Title: Bordetella pertussis N-acetylmuramoyl-L-alanine amidase AmiC (amiC)

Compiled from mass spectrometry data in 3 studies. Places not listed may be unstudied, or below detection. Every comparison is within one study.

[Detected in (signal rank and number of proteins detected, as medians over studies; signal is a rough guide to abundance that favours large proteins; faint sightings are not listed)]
- cultured cells  rank 1000 of 1900 (2 studies, 960 to 1000)

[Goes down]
- hfq deletion vs wild type, both in iron-replete medium [Bordetella pertussis Tohama I cultured in Steiner-Scholte medium]: quantified only in WT iron-replete (n=4)
- hfq deletion vs wild type, both in iron-depleted medium [Bordetella pertussis Tohama I cultured in Steiner-Scholte medium]: quantified only in WT iron-depleted (n=4)
- iron-depleted vs iron-replete medium, wild type [Bordetella pertussis Tohama I cultured in Steiner-Scholte medium]: 2.1-fold (n=4)
- 50 mM MgSO4 modulating conditions vs non-modulating conditions, in wild type [Bordetella pertussis Tohama I cells grown in Stainer-Scholte medium]: 1.5-fold (n=5)